# Nfil3 Nuclear factor interleukin-3-regulated protein in Mus musculus [O08750]

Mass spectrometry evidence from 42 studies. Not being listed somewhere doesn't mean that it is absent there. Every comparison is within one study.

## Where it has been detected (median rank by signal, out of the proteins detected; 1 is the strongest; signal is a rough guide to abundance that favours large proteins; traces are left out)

• Th2 cells: #1600 of 7200 (2 studies, 1200 to 1900)
• ovary: #2100 of 7900 (1 study)
• natural killer cells: #1700 of 4600 (2 studies, 1100 to 2400)
• Th17 cells: #2400 of 6000 (1 study)
• cytotoxic T cells: #2800 of 6600 (5 studies, 2000 to 2900)
• T cells: #3100 of 7400 (1 study)
• lymph node T cells: #3000 of 7000 (1 study)
• activated B cells: #3300 of 7800 (2 studies, 3000 to 3500)
• lung fibroblasts: #3700 of 7100 (1 study)
• Ba/F3 cells: #3200 of 4900 (1 study)
• CD8+ T cells: #4300 of 7200 (4 studies, 1700 to 5300)
• E0771 cells: #4000 of 6000 (1 study)
• embryonic fibroblasts: #4700 of 8400 (2 studies, 4400 to 5000)
• IMG microglial cells: #4800 of 8100 (1 study)
• CD4+ T cells: #4100 of 6100 (1 study)
• ML-1 cells: #4500 of 7000 (1 study)
• hepatocytes: #4800 of 7700 (2 studies, 4300 to 5300)
• lung: #5400 of 9700 (1 study)
• testis: #5500 of 8400 (1 study)

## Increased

• splenic B cells from Cd23-cre mice activated for 24 h on CD40L-expressing feeder cells with IL-4; Eif4a1 knockout vs wild type: 1.7x (n=3)
• primary B cells from mouse lymph nodes, activated in culture; LPS + IL-4 stimulation vs naive: quantified only in LPS + IL-4 (n=3)
• primary B cells from mouse lymph nodes, activated in culture; rapamycin vs no rapamycin, both with anti-IgM + anti-CD40 + IL-4: 2.1x (n=3)
• primary B cells from mouse lymph nodes; activated vs naive: quantified only in Activated control (n=3)
• CD19+ B cells sorted from lymph nodes of adult C57BL/6 mice; LPS and IL-4 (24 h) vs naive: quantified only in LPS + IL-4 (n=3)
• B cells purified from lymph nodes of adult C57BL/6 mice; anti-CD40 + IL-4 (40 h) vs naive: quantified only in CD40 + IL-4 (n=3)
• B cells purified from lymph nodes of adult C57BL/6 mice; anti-IgM + anti-CD40 + IL-4 (40 h) vs naive: quantified only in IgM + CD40 + IL-4 (n=3)
• B cells purified from lymph nodes of adult C57BL/6 mice; anti-IgM + IL-4 (40 h) vs naive: quantified only in IgM + IL-4 (n=3)
• primary CD4+ T cells from mice transduced with an empty vector; CD3/CD28 activation for 24 h vs non-stimulated, empty vector: 2.6x (n=4)
• primary CD4+ T cells from mice transduced with an empty vector; CD3/CD28 activation for 48 h vs non-stimulated, empty vector: 4.2x (n=4)
• mouse CD8 T cells activated and expanded in culture for 8 days; SGC-0946 vs DMSO: 2.3x (n=4)
• CD8+ T cells from wild-type mice; CD3/CD28 stimulation for 48 h vs not stimulated, Foxk1 knockout: quantified only in KO 48 h (n=4)
• mouse Hepa1-6 hepatoma cells; 6-AN/Cys@ZIF-8 (24 h) vs untreated: quantified only in 6-AN/Cys@ZIF-8 (n=4)
• immortalized adult-derived mouse microglial (IMG) cells; interleukin-4 (24 h) vs untreated, in wild type cells: 1.9x (n=3)
• immortalized adult-derived mouse microglial (IMG) cells; LPS (24 h) vs untreated, in wild type cells: 2x (n=3)
• immortalized adult-derived mouse microglial (IMG) cells; interleukin-4 (24 h) vs untreated, in Kdm5b knockout cells: 1.8x (n=3)
• immortalized adult-derived mouse microglial (IMG) cells; LPS (24 h) vs untreated, in Kdm5b knockout cells: 2.7x (n=3)
• MutuDC dendritic cell line from mouse; CpG vs mock: quantified only in CpG (n=3)

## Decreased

• subcellular fractions of mouse Ba/F3 cells expressing FLT3-ITD in the juxtamembrane domain; midostaurin (100 nM, 24 h) vs untreated: 4.9x (n=4)
• primary CD4+ T cells from mice transduced with a Foxk1 vector vs primary CD4+ T cells from mice transduced with an empty vector; FOXK1 overexpression vs empty vector, both activated with CD3/CD28 for 24 h: 1.6x (n=4)
• primary CD4+ T cells from mice transduced with a Foxk1 vector vs primary CD4+ T cells from mice transduced with an empty vector; FOXK1 overexpression vs empty vector, both activated with CD3/CD28 for 48 h: 1.7x (n=4)
• in vitro activated cytotoxic T lymphocytes from mouse, maintained in IL-2; cycloheximide vs none, during 4.5 h anti-CD3 restimulation, Usp30 knockout: 1.6x (n=4)
• mouse MH22a hepatoma cells; tirapazamine-resistant subline (kept in 5 µM tirapazamine) vs parental line: 1.6x (n=3)

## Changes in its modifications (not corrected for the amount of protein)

• S182 phosphorylation (O08750): mouse Ba/F3 pro-B cells expressing JAK2; JAK2 V617F vs wild-type JAK2, both untreated: quantified only in V617F untreated (n=4)
• S182 phosphorylation (O08750): mouse Ba/F3 cells expressing FLT3-ITD with the insertion in the tyrosine kinase domain; quizartinib (24 h) vs untreated: 6.2x lower (n=4)
• S210 phosphorylation (O08750): mouse Ba/F3 pro-B cells expressing JAK2 V617F; Ybx1 shRNA knockdown vs non-targeting shRNA: 1.6x lower (n=4)
• S210 phosphorylation (O08750): mouse Ba/F3 cells expressing FLT3-ITD with the insertion in the juxtamembrane domain; quizartinib (24 h) vs untreated: 4.4x lower (n=4)
• S210 phosphorylation (O08750): ULK1/ULK2 double knockout mouse embryonic fibroblasts; HBSS starvation (1 h) vs fed DMEM, in ULK1-re-expressing cells: 1.9x lower (n=5)
• S275 phosphorylation (O08750): mouse Ba/F3 pro-B cells expressing JAK2; JAK2 V617F vs wild-type JAK2, both untreated: quantified only in WT untreated (n=4)
• S275 phosphorylation (O08750): mouse Ba/F3 pro-B cells expressing JAK2 V617F; Ybx1 shRNA knockdown vs non-targeting shRNA: 7.3x lower (n=4)
• S285 phosphorylation (O08750): mouse Ba/F3 cells expressing FLT3-ITD with the insertion in the juxtamembrane domain; quizartinib (24 h) vs untreated: 3.8x lower (n=4)
• S286 phosphorylation (O08750): mouse 3T3-L1 adipocytes differentiated in culture; chronic insulin vs untreated, both insulin-stimulated: 2x higher (n=4)
• S286 phosphorylation (O08750): mouse 3T3-L1 adipocytes differentiated in culture; dexamethasone vs untreated, both insulin-stimulated: 2.6x higher (n=4)
• S286 phosphorylation (O08750): mouse Ba/F3 cells expressing FLT3-ITD with the insertion in the juxtamembrane domain; quizartinib (24 h) vs untreated: 3.5x lower (n=4)
• S286 phosphorylation (O08750): ULK1/ULK2 double knockout mouse embryonic fibroblasts; HBSS starvation (1 h) vs fed DMEM, in ULK1-re-expressing cells: 1.9x lower (n=5)
• S286 phosphorylation (O08750): hippocampus of adult male C57BL/6N mice; pilocarpine-induced status epilepticus vs mock treatment, both 4 h after, diazepam given to both: 2.4x higher (n=4)
• S301 phosphorylation (O08750): mouse 3T3-L1 adipocytes differentiated in culture; dexamethasone vs untreated, both insulin-stimulated: 1.7x higher (n=4)
• S301 phosphorylation (O08750): mouse 3T3-L1 adipocytes differentiated in culture; dexamethasone vs untreated, both unstimulated: 1.6x higher (n=4)
• S301 phosphorylation (O08750): mouse Ba/F3 pro-B cells expressing JAK2; EPO vs untreated, wild-type JAK2: 3.4x higher (n=4)
• S301 phosphorylation (O08750): mouse Ba/F3 pro-B cells expressing JAK2; ruxolitinib and EPO vs EPO alone, wild-type JAK2: 3.2x lower (n=4)
• S301 phosphorylation (O08750): mouse Ba/F3 pro-B cells expressing JAK2 V617F; Ybx1 shRNA knockdown vs non-targeting shRNA: 3x lower (n=4)
• S301 phosphorylation (O08750): mouse Ba/F3 cells expressing FLT3-ITD with the insertion in the juxtamembrane domain; quizartinib (24 h) vs untreated: 2.9x lower (n=4)
• S301 phosphorylation (O08750): ULK1/ULK2 double knockout mouse embryonic fibroblasts; HBSS starvation (1 h) vs fed DMEM, in ULK1-re-expressing cells: 2.2x lower (n=5)
• S301 phosphorylation (O08750): hippocampus of adult male C57BL/6N mice; pilocarpine-induced status epilepticus vs mock treatment, both 4 h after, diazepam given to both: 3.4x higher (n=4)
• S301 phosphorylation (O08750): hippocampus of adult male C57BL/6N mice; pilocarpine-induced status epilepticus vs mock treatment, both 24 h after, diazepam given to both: 1.4x higher (n=4)
• S352 phosphorylation (O08750): mouse 3T3-L1 adipocytes differentiated in culture; insulin (100 nM, 10 min) vs no insulin, in MPQ-treated cells: quantified only in MPQ insulin (n=4)
• S352 phosphorylation (O08750): quiescent primary lung fibroblasts from mice, grown to confluence in culture; 450 mOsm/l medium vs 350 mOsm/l control, both at 37 °C: 1.9x lower (n=2)
• S352 phosphorylation (O08750): quiescent primary lung fibroblasts from mice, grown to confluence in culture; 32 °C vs 37 °C, both in 350 mOsm/l medium: 2.3x lower (n=2)
• S353 phosphorylation (O08750): mouse 3T3-L1 adipocytes differentiated in culture; insulin (100 nM, 10 min) vs no insulin, in dexamethasone-treated cells: quantified only in dex insulin (n=4)
• S353 phosphorylation (O08750): mouse Ba/F3 pro-B cells expressing JAK2 V617F; Ybx1 shRNA knockdown vs non-targeting shRNA: 3.6x lower (n=4)